**cpsf3 – Cleavage and polyadenylation specificity factor subunit 3, Danio rerio**

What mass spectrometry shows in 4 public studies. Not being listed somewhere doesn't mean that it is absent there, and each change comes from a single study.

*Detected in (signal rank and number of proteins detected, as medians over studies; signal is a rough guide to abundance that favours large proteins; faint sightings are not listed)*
PAC2 cells — rank 2100 of 6400 (1 study)
larva — rank 2500 of 6000 (1 study)
larval trunk — rank 3200 of 6800 (1 study)
liver — rank 3300 of 5200 (1 study)